Drosophila melanogaster Gal (Acid beta-galactosidase)

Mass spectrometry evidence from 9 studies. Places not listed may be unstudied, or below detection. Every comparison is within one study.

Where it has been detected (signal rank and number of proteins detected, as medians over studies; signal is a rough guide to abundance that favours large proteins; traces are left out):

- prepupa: rank 150 of 6900 (1 study)
- flight muscle: rank 460 of 2200 (1 study)
- female reproductive tract: rank 430 of 1700 (1 study)
- larva: rank 780 of 5100 (2 studies, 290 to 1300)
- whole body: rank 2100 of 4900 (2 studies, 1600 to 2600)
- head: rank 2500 of 5800 (2 studies, 2100 to 2900)
- testis: rank 2600 of 5700 (1 study)

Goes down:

- P. entomophila infection (6 h) vs uninfected, in dissected guts of adult male Drosophila melanogaster: 2.1-fold (n=5)
- P. entomophila infection (16 h) vs uninfected, in dissected guts of adult male Drosophila melanogaster: 3.1-fold (n=5)
- P. entomophila infection (16 h) vs uninfected, in dissected guts of adult female Drosophila melanogaster: 5.2-fold (n=5)